# Bordetella pertussis ATP-dependent RNA helicase RhlE (rhlE) [Q7W0G5]

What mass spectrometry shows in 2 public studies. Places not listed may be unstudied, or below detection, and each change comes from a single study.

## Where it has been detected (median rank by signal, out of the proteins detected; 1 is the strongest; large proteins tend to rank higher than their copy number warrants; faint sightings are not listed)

- cultured cells [no. 770 of 2300 (1 study)]

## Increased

- Bordetella pertussis Tohama I cultured in Steiner-Scholte medium | iron-depleted vs iron-replete medium, wild type | quantified only in WT iron-depleted (n=4)
- Bordetella pertussis Tohama I cultured in Steiner-Scholte medium | iron-depleted vs iron-replete medium, hfq mutant | quantified only in hfq mutant iron-depleted (n=4)